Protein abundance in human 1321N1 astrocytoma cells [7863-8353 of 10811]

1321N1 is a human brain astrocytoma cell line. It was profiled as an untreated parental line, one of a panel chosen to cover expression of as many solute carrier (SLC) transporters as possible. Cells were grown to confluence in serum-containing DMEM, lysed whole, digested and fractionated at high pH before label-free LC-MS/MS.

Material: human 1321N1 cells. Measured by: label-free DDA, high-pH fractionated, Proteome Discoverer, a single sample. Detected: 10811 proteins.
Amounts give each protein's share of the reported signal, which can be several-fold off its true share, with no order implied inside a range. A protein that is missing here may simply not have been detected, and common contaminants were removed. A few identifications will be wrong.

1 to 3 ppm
Symbol,Name
ABHD4,(Lyso)-N-acylphosphatidylethanolamine lipase
ABTB2,Ankyrin repeat and BTB/POZ domain-containing protein 2
ACACB,Acetyl-CoA carboxylase 2
ACOX2,Peroxisomal acyl-coenzyme A oxidase 2
ACP5,Tartrate-resistant acid phosphatase type 5
ACVR1B,Activin receptor type-1B
ADAM12,Disintegrin and metalloproteinase domain-containing protein 12
ADAP1,Arf-GAP with dual PH domain-containing protein 1
ADGRG6,Adhesion G-protein coupled receptor G6
ADH7,All-trans-retinol dehydrogenase [NAD(+)] ADH7
ADPRH,ADP-ribosylhydrolase ARH1
AFMID,Kynurenine formamidase
AGBL1,Cytosolic carboxypeptidase 4
AKR1C1,Aldo-keto reductase family 1 member C1
AKTIP,AKT-interacting protein
ALDH3B1,Aldehyde dehydrogenase family 3 member B1
ALG8,"Dolichyl pyrophosphate Glc1Man9GlcNAc2 alpha-1,3-glucosyltransferase"
AMN1,Protein AMN1 homolog
ANAPC11,Anaphase-promoting complex subunit 11
ANKRD13D,Ankyrin repeat domain-containing protein 13D
ANKS3,Ankyrin repeat and SAM domain-containing protein 3
ANO1,Anoctamin-1
APCDD1L,Protein APCDD1-like
ARHGAP22,Rho GTPase-activating protein 22
ARHGEF26,Rho guanine nucleotide exchange factor 26
ARHGEF37,Rho guanine nucleotide exchange factor 37
ARMCX5,Armadillo repeat-containing X-linked protein 5
ASB7,Ankyrin repeat and SOCS box protein 7
ATG10,Ubiquitin-like-conjugating enzyme ATG10
ATG4D,Cysteine protease ATG4D
ATP10A,Phospholipid-transporting ATPase VA
ATP1B2,Sodium/potassium-transporting ATPase subunit beta-2
ATP8B2,Phospholipid-transporting ATPase ID
ATP9B,Probable phospholipid-transporting ATPase IIB
ATXN1L,Ataxin-1-like
ATXN7L3,Ataxin-7-like protein 3
AXIN1,Axin-1
B3GALNT2,"UDP-GalNAc:beta-1,3-N-acetylgalactosaminyltransferase 2"
B4GALNT3,"Beta-1,4-N-acetylgalactosaminyltransferase 3"
B4GALT3,"Beta-1,4-galactosyltransferase 3"
BAHD1,Bromo adjacent homology domain-containing 1 protein
BBS1,BBSome complex member BBS1
BCL11B,B-cell lymphoma/leukemia 11B
BCL2L2,Bcl-2-like protein 2
BCLAF3,BCLAF1 and THRAP3 family member 3
BEND7,BEN domain-containing protein 7
BNC2,Zinc finger protein basonuclin-2
BORCS8,BLOC-1-related complex subunit 8
BRI3,Membrane protein BRI3
BRSK2,Serine/threonine-protein kinase BRSK2
BTBD1,BTB/POZ domain-containing protein 1
BTG3,Protein BTG3
C14orf93,Uncharacterized protein C14orf93
C18orf21,UPF0711 protein C18orf21
C1GALT1C1,C1GALT1-specific chaperone 1
C1orf159,Uncharacterized protein C1orf159
C2CD3,C2 domain-containing protein 3
C2orf42,Uncharacterized protein C2orf42
C6orf47,Uncharacterized protein C6orf47
C8orf76,Uncharacterized protein C8orf76
CABLES1,CDK5 and ABL1 enzyme substrate 1
CALML4,Calmodulin-like protein 4
CCN3,CCN family member 3
CD14,Monocyte differentiation antigen CD14
CDK10,Cyclin-dependent kinase 10
CDK19,Cyclin-dependent kinase 19
CDK2AP1,Cyclin-dependent kinase 2-associated protein 1
CDKN1A,Cyclin-dependent kinase inhibitor 1
CEBPD,CCAAT/enhancer-binding protein delta
CELF2,CUGBP Elav-like family member 2
CELSR1,Cadherin EGF LAG seven-pass G-type receptor 1
CELSR2,Cadherin EGF LAG seven-pass G-type receptor 2
CENPL,Centromere protein L
CEP63,Centrosomal protein of 63 kDa
CEP95,Centrosomal protein of 95 kDa
CHKB,Choline/ethanolamine kinase
CHST11,Carbohydrate sulfotransferase 11
CLUAP1,Clusterin-associated protein 1
CNNM1,Metal transporter CNNM1
CNOT6,CCR4-NOT transcription complex subunit 6
COL4A1,Collagen alpha-1(IV) chain
COLEC12,Collectin-12
COX18,"Cytochrome c oxidase assembly protein COX18, mitochondrial"
CPAP,Centrosomal P4.1-associated protein
CPEB2,Cytoplasmic polyadenylation element-binding protein 2
CPNE7,Copine-7
CPVL,Probable serine carboxypeptidase CPVL
CRY1,Cryptochrome-1
CTAG2,Cancer/testis antigen 2
CTDNEP1,CTD nuclear envelope phosphatase 1
CYBA,Cytochrome b-245 light chain
DCAF16,DDB1- and CUL4-associated factor 16
DCAF8L1,DDB1- and CUL4-associated factor 8-like protein 1
DCLRE1B,5' exonuclease Apollo
DEF6,Differentially expressed in FDCP 6 homolog
DEF8,Differentially expressed in FDCP 8 homolog
DENND2D,DENN domain-containing protein 2D
DEPDC1B,DEP domain-containing protein 1B
DHRS13,Dehydrogenase/reductase SDR family member 13
DLX6,Homeobox protein DLX-6
DNAJC6,Auxilin
DNLZ,DNL-type zinc finger protein
DNM1,Dynamin-1
DOCK8,Dedicator of cytokinesis protein 8
DOP1A,Protein DOP1A
DPF1,Zinc finger protein neuro-d4
DPM3,Dolichol-phosphate mannosyltransferase subunit 3
DPY19L4,Probable C-mannosyltransferase DPY19L4
DSG3,Desmoglein-3
DUSP7,Dual specificity protein phosphatase 7
DVL1,Segment polarity protein dishevelled homolog DVL-1
DZIP3,E3 ubiquitin-protein ligase DZIP3
E2F8,Transcription factor E2F8
EAF2,ELL-associated factor 2
EBF2,Transcription factor COE2
EDIL3,EGF-like repeat and discoidin I-like domain-containing protein 3
EFNA5,Ephrin-A5
EFNB2,Ephrin-B2
ELL2,RNA polymerase II elongation factor ELL2
ENTPD4,Ectonucleoside triphosphate diphosphohydrolase 4
ERBB4,Receptor tyrosine-protein kinase erbB-4
EVA1A,Protein eva-1 homolog A
FAM219B,Protein FAM219B
FAM53B,Protein FAM53B
FAN1,Fanconi-associated nuclease 1
FANCB,Fanconi anemia group B protein
FBN2,Fibrillin-2
FBXL15,F-box/LRR-repeat protein 15
FBXO17,F-box only protein 17
FBXO2,F-box only protein 2
FBXO21,F-box only protein 21
FBXO45,F-box/SPRY domain-containing protein 1
FDX2,"Ferredoxin-2, mitochondrial"
FEM1C,Protein fem-1 homolog C
FES,Tyrosine-protein kinase Fes/Fps
FGD3,"FYVE, RhoGEF and PH domain-containing protein 3"
FGFR4,Fibroblast growth factor receptor 4
FHIP2B,FHF complex subunit HOOK-interacting protein 2B
FHIT,Bis(5'-adenosyl)-triphosphatase
FIGNL1,Fidgetin-like protein 1
FLYWCH1,FLYWCH-type zinc finger-containing protein 1
FOCAD,Focadhesin
FOXF2,Forkhead box protein F2
FOXI1,Forkhead box protein I1
FRAS1,Extracellular matrix organizing protein FRAS1
GAB1,GRB2-associated-binding protein 1
GALNT11,Polypeptide N-acetylgalactosaminyltransferase 11
GALT,Galactose-1-phosphate uridylyltransferase
GDPD3,Lysophospholipase D GDPD3
GET1,Guided entry of tail-anchored proteins factor 1
GINM1,Glycoprotein integral membrane protein 1
GIPC2,PDZ domain-containing protein GIPC2
GNPTG,N-acetylglucosamine-1-phosphotransferase subunit gamma
GOLGA8G,Putative golgin subfamily A member 8F/8G
GPR137B,Integral membrane protein GPR137B
GPR176,G-protein coupled receptor 176
GREB1,Protein GREB1
HELB,DNA helicase B
HEXIM2,Protein HEXIM2
HGFAC,Hepatocyte growth factor activator serine protease
HHIP,Hedgehog-interacting protein
HIVEP2,Transcription factor HIVEP2
HLA-DRA,"HLA class II histocompatibility antigen, DR alpha chain"
HLA-E,"HLA class I histocompatibility antigen, alpha chain E"
HLA-F,"HLA class I histocompatibility antigen, alpha chain F"
HMGCR,3-hydroxy-3-methylglutaryl-coenzyme A reductase
HMGCS2,"Hydroxymethylglutaryl-CoA synthase, mitochondrial"
HOXC4,Homeobox protein Hox-C4
HPDL,4-hydroxyphenylpyruvate dioxygenase-like protein
HPGD,15-hydroxyprostaglandin dehydrogenase [NAD(+)]
HPS1,BLOC-3 complex member HPS1
HSP90AA4P,Putative heat shock protein HSP 90-alpha A4
HYAL2,Hyaluronidase-2
IFI30,Gamma-interferon-inducible lysosomal thiol reductase
IFIT1,Antiviral innate immune response effector IFIT1
IFT140,Intraflagellar transport protein 140 homolog
IFT81,Intraflagellar transport protein 81 homolog
IKZF2,Zinc finger protein Helios
IL4R,Interleukin-4 receptor subunit alpha
ING2,Inhibitor of growth protein 2
INPP5E,Phosphatidylinositol polyphosphate 5-phosphatase type IV
IP6K2,Inositol hexakisphosphate kinase 2
ISG20,Interferon-stimulated gene 20 kDa protein
ITGA7,Integrin alpha-7
ITGB3BP,Centromere protein R
JAM2,Junctional adhesion molecule B
JOSD1,Josephin-1
KALRN,Kalirin
KAT6B,Histone acetyltransferase KAT6B
KDF1,Keratinocyte differentiation factor 1
KDM4C,Lysine-specific demethylase 4C
KDM5B,Lysine-specific demethylase 5B
KIAA0513,Uncharacterized protein KIAA0513
KIAA0753,Protein moonraker
KIF5A,Kinesin heavy chain isoform 5A
KIZ,Centrosomal protein kizuna
KLF13,Krueppel-like factor 13
KLF5,Krueppel-like factor 5
KLF6,Krueppel-like factor 6
KLHL25,Kelch-like protein 25
LAMA3,Laminin subunit alpha-3
LAMTOR4,Ragulator complex protein LAMTOR4
LAPTM4B,Lysosomal-associated transmembrane protein 4B
LARGE2,Xylosyl- and glucuronyltransferase LARGE2
LIAT1,Protein LIAT1
LIPE,Hormone-sensitive lipase
LPIN3,Phosphatidate phosphatase LPIN3
LRP5,Low-density lipoprotein receptor-related protein 5
LRRC14,Leucine-rich repeat-containing protein 14
LRRC28,Leucine-rich repeat-containing protein 28
LRRC8E,Volume-regulated anion channel subunit LRRC8E
LSM11,U7 snRNA-associated Sm-like protein LSm11
LTO1,Protein LTO1 homolog
LXN,Latexin
MAGEA11,Melanoma-associated antigen 11
MAGED4,Melanoma-associated antigen D4
MANEAL,"Glycoprotein endo-alpha-1,2-mannosidase-like protein"
MAP2K5,Dual specificity mitogen-activated protein kinase kinase 5
MAP3K1,Mitogen-activated protein kinase kinase kinase 1
MAPK11,Mitogen-activated protein kinase 11
MAPK13,Mitogen-activated protein kinase 13
MARCHF6,E3 ubiquitin-protein ligase MARCHF6
MARCKSL1,MARCKS-related protein
MAST4,Microtubule-associated serine/threonine-protein kinase 4
MBP,Myelin basic protein
MBTPS2,Membrane-bound transcription factor site-2 protease
MCRIP2,MAPK regulated corepressor interacting protein 2
MEF2A,Myocyte-specific enhancer factor 2A
MEGF8,Multiple epidermal growth factor-like domains protein 8
MERTK,Tyrosine-protein kinase Mer
METTL25,Probable methyltransferase-like protein 25
MEX3C,RNA-binding E3 ubiquitin-protein ligase MEX3C
MGAM2,Probable maltase-glucoamylase 2
MLX,Max-like protein X
MSANTD4,Myb/SANT-like DNA-binding domain-containing protein 4
MSLN,Mesothelin
MST1R,Macrophage-stimulating protein receptor
MT-ATP6,ATP synthase F(0) complex subunit a
MTARC1,Mitochondrial amidoxime-reducing component 1
MUC1,Mucin-1
MXRA8,Matrix remodeling-associated protein 8
N4BP2,NEDD4-binding protein 2
NACAD,NAC-alpha domain-containing protein 1
NAP1L5,Nucleosome assembly protein 1-like 5
NCCRP1,F-box only protein 50
NDEL1,Nuclear distribution protein nudE-like 1
NEB,Nebulin
NECTIN4,Nectin-4
NFE2L1,Endoplasmic reticulum membrane sensor NFE2L1
NHS,Actin remodeling regulator NHS
NIPAL3,NIPA-like protein 3
NLGN1,Neuroligin-1
NOMO2,BOS complex subunit NOMO2
NOSTRIN,Nostrin
NOX1,NADPH oxidase 1
NPEPL1,Probable aminopeptidase NPEPL1
NRG1,"Pro-neuregulin-1, membrane-bound isoform"
NRK,Nik-related protein kinase
NSUN3,"tRNA (cytosine(34)-C(5))-methyltransferase, mitochondrial"
NUDT14,Uridine diphosphate glucose pyrophosphatase NUDT14
NUDT4B,Diphosphoinositol polyphosphate phosphohydrolase NUDT4B
NXT2,NTF2-related export protein 2
OCLN,Occludin
ORMDL2,ORM1-like protein 2
OVOL2,Transcription factor Ovo-like 2
OXLD1,Oxidoreductase-like domain-containing protein 1
PABIR2,PABIR family member 2
PAK6,Serine/threonine-protein kinase PAK 6
PALB2,Partner and localizer of BRCA2
PCGF3,Polycomb group RING finger protein 3
PCSK6,Proprotein convertase subtilisin/kexin type 6
PCSK9,Proprotein convertase subtilisin/kexin type 9
PDE3A,"cGMP-inhibited 3',5'-cyclic phosphodiesterase 3A"
PDP2,"[Pyruvate dehydrogenase [acetyl-transferring]]-phosphatase 2, mitochondrial"
PER1,Period circadian protein homolog 1
PEX7,Peroxisomal targeting signal 2 receptor
PGAP1,GPI inositol-deacylase
PGGHG,Protein-glucosylgalactosylhydroxylysine glucosidase
PGM5,Phosphoglucomutase-like protein 5
PGPEP1,Pyroglutamyl-peptidase 1
PHLPP2,PH domain leucine-rich repeat-containing protein phosphatase 2
PHOSPHO2,Pyridoxal phosphate phosphatase PHOSPHO2
PICK1,PRKCA-binding protein
PID1,"PTB-containing, cubilin and LRP1-interacting protein"
PIGX,"GPI alpha-1,4-mannosyltransferase I, stabilizing subunit"
PLA2G12B,Group XIIB secretory phospholipase A2-like protein
PLEKHA8,Pleckstrin homology domain-containing family A member 8
PLEKHN1,Pleckstrin homology domain-containing family N member 1
PLTP,Phospholipid transfer protein
POC1B,POC1 centriolar protein homolog B
POLH,DNA polymerase eta
POLQ,DNA polymerase theta
POMT1,Protein O-mannosyl-transferase 1
PPARD,Peroxisome proliferator-activated receptor delta
PPIP5K1,Inositol hexakisphosphate and diphosphoinositol-pentakisphosphate kinase 1
PPP1R16A,Protein phosphatase 1 regulatory subunit 16A
PPP1R1B,Protein phosphatase 1 regulatory subunit 1B
PPP2R3B,Serine/threonine-protein phosphatase 2A regulatory subunit B'' subunit beta
PPP2R3C,Serine/threonine-protein phosphatase 2A regulatory subunit B'' subunit gamma
PPT2,Lysosomal thioesterase PPT2
PRAG1,Inactive tyrosine-protein kinase PRAG1
PRDM11,PR domain-containing protein 11
PRIMPOL,DNA-directed primase/polymerase protein
PRODH,"Proline dehydrogenase 1, mitochondrial"
PROSER2,Proline and serine-rich protein 2
PROX1,Prospero homeobox protein 1
PRR5L,Proline-rich protein 5-like
PRRX1,Paired mesoderm homeobox protein 1
PTER,N-acetyltaurine hydrolase
PTGS2,Prostaglandin G/H synthase 2
PTK2B,Protein-tyrosine kinase 2-beta
PTPMT1,Phosphatidylglycerophosphatase and protein-tyrosine phosphatase 1
PWWP3A,PWWP domain-containing DNA repair factor 3A
PXDC1,PX domain-containing protein 1
RAB20,Ras-related protein Rab-20
RADX,RPA-related protein RADX
RAP1GAP,Rap1 GTPase-activating protein 1
RAP2C,Ras-related protein Rap-2c
RASA4B,Ras GTPase-activating protein 4B
RASSF9,Ras association domain-containing protein 9
RBBP8NL,RBBP8 N-terminal-like protein
RBMS3,"RNA-binding motif, single-stranded-interacting protein 3"
RC3H2,Roquin-2
RCBTB1,RCC1 and BTB domain-containing protein 1
REX1BD,Required for excision 1-B domain-containing protein
RGL3,Ral guanine nucleotide dissociation stimulator-like 3
RGPD5,RANBP2-like and GRIP domain-containing protein 5/6
RGS3,Regulator of G-protein signaling 3
RIPK3,Receptor-interacting serine/threonine-protein kinase 3
RIPK4,Receptor-interacting serine/threonine-protein kinase 4
RLBP1,Retinaldehyde-binding protein 1
RNASEL,2-5A-dependent ribonuclease
RNF115,E3 ubiquitin-protein ligase RNF115
RNF19B,E3 ubiquitin-protein ligase RNF19B
RNF26,E3 ubiquitin-protein ligase RNF26
RNF5,E3 ubiquitin-protein ligase RNF5
RPAIN,RPA-interacting protein
RPUSD1,RNA pseudouridylate synthase domain-containing protein 1
RSAD1,"Radical S-adenosyl methionine domain-containing protein 1, mitochondrial"
RYBP,RING1 and YY1-binding protein
RYK,Tyrosine-protein kinase RYK
S1PR3,Sphingosine 1-phosphate receptor 3
SAMD9L,Sterile alpha motif domain-containing protein 9-like
SARDH,"Sarcosine dehydrogenase, mitochondrial"
SDHC,"Succinate dehydrogenase cytochrome b560 subunit, mitochondrial"
SEC14L4,SEC14-like protein 4
SEC61A2,Protein transport protein Sec61 subunit alpha isoform 2
SENP7,Sentrin-specific protease 7
SENP8,Sentrin-specific protease 8
SEPTIN3,Neuronal-specific septin-3
SERPINF1,Pigment epithelium-derived factor
SESN2,Sestrin-2
SH3BGRL2,SH3 domain-binding glutamic acid-rich-like protein 2
SHQ1,Protein SHQ1 homolog
SIPA1L2,Signal-induced proliferation-associated 1-like protein 2
SIVA1,Apoptosis regulatory protein Siva
SIX4,Homeobox protein SIX4
SLC12A6,Solute carrier family 12 member 6
SLC16A6,Monocarboxylate transporter 7
SLC19A2,Thiamine transporter 1
SLC22A23,Solute carrier family 22 member 23
SLC25A33,Solute carrier family 25 member 33
SLC25A35,Solute carrier family 25 member 35
SLC25A36,Solute carrier family 25 member 36
SLC25A44,Solute carrier family 25 member 44
SLC26A2,Sulfate transporter
SLC27A6,Long-chain fatty acid transport protein 6
SLC31A1,High affinity copper uptake protein 1
SLC39A3,Zinc transporter ZIP3
SLC6A17,Sodium-dependent neutral amino acid transporter SLC6A17
SLCO4C1,Solute carrier organic anion transporter family member 4C1
SMPD2,Sphingomyelin phosphodiesterase 2
SMPDL3A,Cyclic GMP-AMP phosphodiesterase SMPDL3A
SOX11,Transcription factor SOX-11
SPATA20,Spermatogenesis-associated protein 20
SPATA33,Spermatogenesis-associated protein 33
SPIDR,DNA repair-scaffolding protein
SPIN2B,Spindlin-2B
SPINT2,Kunitz-type protease inhibitor 2
SPIRE2,Protein spire homolog 2
SPRTN,DNA-dependent metalloprotease SPRTN
SREK1IP1,Protein SREK1IP1
SSH2,Protein phosphatase Slingshot homolog 2
ST3GAL1,"CMP-N-acetylneuraminate-beta-galactosamide-alpha-2,3-sialyltransferase 1"
ST6GALNAC4,"Alpha-N-acetyl-neuraminyl-2,3-beta-galactosyl-1,3-N-acetyl-galactosaminide alpha-2,6-sialyltransferase"
STK17B,Serine/threonine-protein kinase 17B
STK36,Serine/threonine-protein kinase 36
STK40,Serine/threonine-protein kinase 40
SUCO,SUN domain-containing ossification factor
SULT1E1,Sulfotransferase 1E1
SUSD5,Sushi domain-containing protein 5
SUV39H2,Histone-lysine N-methyltransferase SUV39H2
SYDE2,Rho GTPase-activating protein SYDE2
SYNPO,Synaptopodin
SYT1,Synaptotagmin-1
TANGO2,Transport and Golgi organization protein 2 homolog
TBC1D16,TBC1 domain family member 16
TCAIM,"T-cell activation inhibitor, mitochondrial"
TCEAL9,Transcription elongation factor A protein-like 9
TEAD3,Transcriptional enhancer factor TEF-5
TECPR1,Tectonin beta-propeller repeat-containing protein 1
TENM2,Teneurin-2
TENT2,Poly(A) RNA polymerase GLD2
TENT4A,Terminal nucleotidyltransferase 4A
TESC,Calcineurin B homologous protein 3
TFPI2,Tissue factor pathway inhibitor 2
THBS3,Thrombospondin-3
TLR3,Toll-like receptor 3
TMC7,Transmembrane channel-like protein 7
TMEM143,Transmembrane protein 143
TMEM161B,Transmembrane protein 161B
TMEM168,Transmembrane protein 168
TMEM179B,Transmembrane protein 179B
TMEM181,Transmembrane protein 181
TMEM186,Transmembrane protein 186
TMEM260,Protein O-mannosyl-transferase TMEM260
TMEM9B,Transmembrane protein 9B
TNKS2,Poly [ADP-ribose] polymerase tankyrase-2
TOP1MT,"DNA topoisomerase I, mitochondrial"
TPPP,Tubulin polymerization-promoting protein
TRAK2,Trafficking kinesin-binding protein 2
TRIM13,E3 ubiquitin-protein ligase TRIM13
TRIM14,Tripartite motif-containing protein 14
TRIM15,E3 ubiquitin-protein ligase TRIM15
TRMT2B,tRNA (uracil-5-)-methyltransferase homolog B
TRPT1,tRNA 2'-phosphotransferase 1
TSKU,Tsukushi
TSPAN10,Tetraspanin-10
TTC39B,Tetratricopeptide repeat protein 39B
TTC8,Tetratricopeptide repeat protein 8
TUBA8,Tubulin alpha-8 chain
TUBB8,Tubulin beta-8 chain
TXNDC16,Thioredoxin domain-containing protein 16
TXNRD3,Thioredoxin reductase 3
TYW3,tRNA wybutosine-synthesizing protein 3 homolog
UBL3,Ubiquitin-like protein 3
UBXN11,UBX domain-containing protein 11
UBXN2B,UBX domain-containing protein 2B
USF1,Upstream stimulatory factor 1
USP30,Ubiquitin carboxyl-terminal hydrolase 30
USP37,Ubiquitin carboxyl-terminal hydrolase 37
USP43,Ubiquitin carboxyl-terminal hydrolase 43
USP53,Ubiquitin carboxyl-terminal hydrolase 53
UTP14C,U3 small nucleolar RNA-associated protein 14 homolog C
VCF1,Protein VCF1
VCPKMT,Protein N-lysine methyltransferase METTL21D
VDR,Vitamin D3 receptor
VWDE,von Willebrand factor D and EGF domain-containing protein
WASF3,Actin-binding protein WASF3
WDFY2,WD repeat and FYVE domain-containing protein 2
WHRN,Whirlin
YIPF6,Protein YIPF6
ZBTB24,Zinc finger and BTB domain-containing protein 24
ZBTB4,Zinc finger and BTB domain-containing protein 4
ZBTB43,Zinc finger and BTB domain-containing protein 43
ZBTB8A,Zinc finger and BTB domain-containing protein 8A
ZC3H10,Zinc finger CCCH domain-containing protein 10
ZC3H11B,Zinc finger CCCH domain-containing protein 11B
ZC4H2,Zinc finger C4H2 domain-containing protein
ZCCHC14,Zinc finger CCHC domain-containing protein 14
ZDHHC8,Palmitoyltransferase ZDHHC8
ZER1,Protein zer-1 homolog
ZFAND3,AN1-type zinc finger protein 3
ZFP62,Zinc finger protein 62 homolog
ZFP82,Zinc finger protein 82 homolog
ZFPM1,Zinc finger protein ZFPM1
ZFYVE27,Protrudin
ZMAT3,Zinc finger matrin-type protein 3
ZNF114,Zinc finger protein 114
ZNF134,Zinc finger protein 134
ZNF195,Zinc finger protein 195
ZNF227,Zinc finger protein 227
ZNF354A,Zinc finger protein 354A
ZNF358,Zinc finger protein 358
ZNF45,Zinc finger protein 45
ZNF551,Zinc finger protein 551
ZNF561,Zinc finger protein 561
ZNF568,Zinc finger protein 568
ZNF587,Zinc finger protein 587
ZNF616,Zinc finger protein 616
ZNF655,Zinc finger protein 655
ZNF66,Zinc finger protein 66
ZNF667,Zinc finger protein 667
ZNF689,Zinc finger protein 689
ZNF699,Zinc finger protein 699
ZNF724,Zinc finger protein 724
ZNF770,Zinc finger protein 770
ZNRF1,E3 ubiquitin-protein ligase ZNRF1
ZNRF3,E3 ubiquitin-protein ligase ZNRF3
ZSCAN26,Zinc finger and SCAN domain-containing protein 26
ZUP1,Zinc finger-containing ubiquitin peptidase 1